== Homeobox protein SIX6 (SIX6), Homo sapiens [O95475] ==

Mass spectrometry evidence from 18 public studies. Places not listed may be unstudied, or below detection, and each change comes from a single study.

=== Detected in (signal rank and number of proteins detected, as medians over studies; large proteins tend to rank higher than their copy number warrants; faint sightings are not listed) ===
embryoid bodies  #2800 of 9000 (1 study)
Jurkat cells  #3000 of 6500 (8 studies, middle half 1900 to 4000)
MOLT-4 cells  #3200 of 6100 (1 study)
MAST109 cells  #4700 of 8700 (1 study)
induced pluripotent stem cells  #4600 of 7800 (1 study)
SH-SY5Y cells  #5000 of 8100 (2 studies, 4400 to 5500)
embryonic stem cells  #5500 of 9000 (1 study)
foreskin fibroblasts  #5500 of 9000 (1 study)
iPSC-derived cardiomyocytes  #6700 of 11000 (1 study)

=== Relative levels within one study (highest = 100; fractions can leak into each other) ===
HCC2157 cells 100, HCC1937 cells 44, SUM185PE cells 36, BT-549 cells 29, down to MDA-MB-453 cells 18
embryoid bodies 100, foreskin fibroblasts 31, embryonic stem cells 30
A3 cells 100, Jurkat cells 83, MOLT-4 cells 55, PF-382 cells 44, down to MOLT-16 cells 5
Jurkat cells 100, SK-N-AS cells 3
Jurkat cells 100, HEK293 cells 3, MCF7 cells 2

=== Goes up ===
embryoid body differentiation vs undifferentiated stem cells, in embryoid bodies differentiated from human H9 embryonic stem cells vs human H9 embryonic stem cells: 3.3-fold (n=3)

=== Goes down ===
Ngn2-induced neurons (18 days) vs hiPSCs, in human hiPSC-derived Ngn2-induced neurons vs human hiPSCs: 8.8-fold (n=2)
day 7 of neuronal induction vs undifferentiated iPSCs, in human iPSC-derived cells carrying doxycycline-inducible NGN2, cultured feeder-free: quantified only in iPSC (n=3)
day 14 of neuronal induction vs undifferentiated iPSCs, in human iPSC-derived cells carrying doxycycline-inducible NGN2, cultured feeder-free: quantified only in iPSC (n=3)
day 17 of differentiation vs day 0, in human induced pluripotent stem cells differentiated into keratinocytes in culture: quantified only in Day 0 (n=5)